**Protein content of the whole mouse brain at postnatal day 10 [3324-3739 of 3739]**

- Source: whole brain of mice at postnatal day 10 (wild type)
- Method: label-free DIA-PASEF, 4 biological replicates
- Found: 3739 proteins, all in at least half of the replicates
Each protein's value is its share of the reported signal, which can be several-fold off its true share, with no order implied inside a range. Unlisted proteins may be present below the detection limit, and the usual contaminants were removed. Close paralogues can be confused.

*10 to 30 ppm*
- Acbd5
- Ago1
- Agps
- Ankh
- Apc
- Atl3
- Birc6
- Cdc42bpa
- Ckm
- Commd9
- Cracd
- Dock10
- Frmd4a
- Gldc
- Kazn
- Lamb1
- Lmbrd2
- Ncoa7
- Pank4
- Plin3
- Pnpo
- R3hdm2
- Rab3ip
- Rgs17
- Rilpl1
- Scg3
- Slc25a46
- Supt6h
- Tm9sf4
- Tubgcp3
- Ubxn7
- Vps18
- Yif1b

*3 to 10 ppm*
- Aaas
- Abca3
- Abcb1a
- Abcb6
- Abcb8
- Abcd2
- Abhd14b
- Abhd17c
- Ace
- Actl6b
- Adcy3
- Adgrl2
- Adnp
- Adpgk
- Aimp2
- Ak4
- Akap8
- Aktip
- Alpl
- Als2
- Amz2
- Anapc5
- Ankrd13d
- Anpep
- Arfgap3
- Armh3
- Aspscr1
- Atg5
- Atp2c1
- Atpaf2
- Atrn
- Atrx
- Baz1b
- Bcam
- Bcar1
- Bet1
- C1qa
- Calcoco1
- Cbx1
- Ccdc88a
- Cdc16
- Cdh8
- Cdk11b
- Cdk5rap3
- Chn1
- Cisd2
- Clip3
- Clpb
- Cmip
- Cnnm2
- Cnnm3
- Cntn4
- Cntnap4
- Cog2
- Coil
- Commd2
- Cox7a2l
- Cp
- Cpne7
- Cpped1
- Cpsf1
- Cpsf2
- Crppa
- Cryab
- Ctbp2
- Ctsl
- Ddhd2
- Ddrgk1
- Ddx50
- Dguok
- Dhps
- Dhx57
- Diablo
- Diaph2
- Dis3l2
- Dnajb12
- Dnajc16
- Dnajc2
- Dnmt1
- Dock1
- Dock7
- Dync2h1
- Eefsec
- Efnb1
- Efnb3
- Efr3a
- Eif4e2
- Elac2
- Elmod1
- Eno3
- Epb41
- Eps8l2
- F13a1
- Fadd
- Fads1
- Fam234a
- Fam3c
- Fam91a1
- Fbxo7
- Fcsk
- Fdft1
- Fhip2a
- Fkbp5
- Flnc
- Fn1
- Fsd1l
- Fut8
- Fxn
- Gab1
- Gale
- Galnt16
- Gatb
- Gatm
- Gc
- Gcat
- Gcc2
- Gmpr
- Golga2
- Golt1b
- Gpc2
- Gpld1
- Gprin3
- Grid1
- Grsf1
- Hapln4
- Hars2
- Hat1
- Hax1
- Hcn2
- Hdac11
- Hdhd3
- Hecw1
- Herc4
- Hmbs
- Hmg20a
- Hs1bp3
- Hspbp1
- Igsf3
- Ildr2
- Inf2
- Ipcef1
- Ipo11
- Iqgap2
- Itga1
- Itih2
- Itpr2
- Iws1
- Jpt2
- Jup
- Katnb1
- Kcmf1
- Kcnd3
- Kit
- Kng1
- Kyat1
- Larp6
- Las1l
- Lbr
- Lrch2
- Lrfn1
- Lrp1b
- Lrrfip1
- Lrsam1
- Lsm14a
- Lsm14b
- Lyn
- Lypla2
- Lzts1
- Mab21l1/Mab21l2
- Mars2
- Mast1
- Mcfd2
- Mdga1
- Mesd
- Mettl16
- Mmgt1
- Mms19
- Mpped2
- Mrpl1
- Mrpl10
- Mrpl28
- Mrps10
- Mrps22
- Mrps31
- Msh2
- Msi1
- Mterf2
- Mtm1
- Mtrex
- Mtss1
- Mtss2
- Mug1
- Mycbp
- Mycbp2
- Myh3
- Myl9
- Naa10
- Nacad
- Nasp
- Ncoa6
- Ndufv3
- Nelfb
- Nlgn4l
- Nrp1
- Nrp2
- Ntpcr
- Nts
- Nubpl
- Nudt5
- Nup107
- Nup133
- Nup160
- Nup210
- Nwd2
- Nxf1
- Nxn
- Odr4
- Ogfod1
- Osgep
- Pald1
- Panx1
- Paox
- Pbx1
- Pdcl3
- Pelp1
- Pex14
- Pgs1
- Pi4k2a
- Pip5k1a
- Plcb3
- Pls1
- Plxna2
- Pmvk
- Pnkp
- Podxl2
- Polr2a
- Polr2e
- Polr2g
- Ppp2r2c
- Ppp4r3a
- Ppp4r4
- Prkci
- Psd2
- Psme2
- Ptgr3
- Ptk7
- Ptpn1
- Pts
- Pycard
- Pym1
- Q3UE31 – Uncharacterized protein KIAA0930 homolog
- Q9D9H8 – Mitochondrial protein C2orf69 homolog
- Rab24
- Ranbp9
- Rasa2
- Raver1
- Rbfox3
- Rbm10
- Rbm4b
- Rcn3
- Rgs12
- Rictor
- Rin1
- Rpa1
- Rprd2
- Rps6ka3
- Rrm1
- Rsl1d1
- Rundc3b
- Rwdd2a
- Samd4b
- Sart1
- Scpep1
- Scyl1
- Sec61a1
- Serpina6
- Sf3a2
- Shoc2
- Sin3a
- Slc25a14
- Slc25a24
- Sltm
- Smarca1
- Smarca4
- Smarca5
- Snx7
- Sorl1
- Spcs3
- Sphkap
- Stat3
- Stau2
- Stim2
- Stk16
- Stx5
- Sun1
- Sv2c
- Sympk
- Synrg
- Tbcc
- Tcerg1
- Tenm1
- Tenm2
- Tk2
- Tm9sf3
- Tmcc2
- Tpmt
- Tprkb
- Trmu
- Tsc1
- Tsc2
- Ttc38
- Ttc5
- Ttl
- Tubgcp2
- Tyro3
- Ube2b
- Ube2z
- Ube3c
- Ubl7
- Ubr1
- Ubxn2b
- Uevld
- Ufsp2
- Ulk3
- Usp39
- Vars2
- Vldlr
- Vrk1
- Washc2
- Wbp11
- Wdr18
- Wnk2
- Yes1
- Ylpm1
- Zfr
- Znf512
- Znf638
- Zzef1

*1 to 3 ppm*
- Afp
- Armcx2
- Atg16l1
- Bag2
- Brd3
- Cdk18
- Csmd1
- Ephb3
- Frmd5
- Gh1
- Gprasp1
- Hbb-y
- Inpp5f
- Ints3
- Itih4
- Jakmip3
- Mrs2
- Myh8
- Nlrx1
- Nr2f1
- Nsd2
- Omp
- Pbxip1
- Pds5b
- Phkb
- Pkn1
- Ppox
- Ptma
- Rfk
- Sec14l1
- Sec63
- Sema4d
- Serpina1b
- Serpina1e
- Sidt1
- Slc12a6
- Stom
- Trim67
- Usp34
- Vangl2
- Wtap

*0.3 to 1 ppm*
- Cog7
- Jak1
- Lsm7
- Samhd1